**MMP1135, Flavodoxin:Beta-lactamase-like, Methanococcus maripaludis [Q6LY56]**

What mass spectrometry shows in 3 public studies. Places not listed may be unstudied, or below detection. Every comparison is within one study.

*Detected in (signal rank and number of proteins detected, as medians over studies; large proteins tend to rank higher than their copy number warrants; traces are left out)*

- cultured cells — #68 of 730 (3 studies, 58 to 110)
- cultured cells (Methanococcus maripaludis with Desulfovibrio vulgaris) — #600 of 3000 (1 study)

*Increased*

- syntrophic coculture of Methanococcus maripaludis and Desulfovibrio vulgaris | HR2 coculture sample 300 vs ancestral coculture | 2.7× (n=5)
- syntrophic coculture of Methanococcus maripaludis and Desulfovibrio vulgaris | HR2 coculture sample 1000 vs ancestral coculture | 2.9× (n=5)